## Caenorhabditis elegans gpx-5 – Glutathione peroxidase [Q93204]

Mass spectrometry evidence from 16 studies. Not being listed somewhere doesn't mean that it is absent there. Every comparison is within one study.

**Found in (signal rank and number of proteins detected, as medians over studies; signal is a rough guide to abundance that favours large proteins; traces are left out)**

dauer larva	no. 590 of 3100 (1 study)
young adult	no. 1200 of 5200 (2 studies, 1200 to 1300)
whole organism	no. 1300 of 3800 (5 studies, 780 to 1800)
whole body	no. 1800 of 5100 (3 studies, 1000 to 2000)
whole animal	no. 1800 of 4700 (4 studies, 1300 to 3000)

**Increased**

adult day 10 vs adult day 1 — single whole adult Caenorhabditis elegans worms — 2.3-fold (n=10)
adult day 5 vs adult day 1 — single whole adult Caenorhabditis elegans worms — 3.1-fold (n=11)
day 5 vs day 1 of adulthood, wild type — whole adult C. elegans worms — 1.7-fold (n=4)
daf-2(e1370) vs wild type, both at day 15 of adulthood — whole adult C. elegans worms — 2.1-fold (n=4)

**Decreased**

L3 larvae (exiting dauer) vs dauer larvae — whole daf-2(e1370) mutant Caenorhabditis elegans larvae — quantified only in dauer (n=3)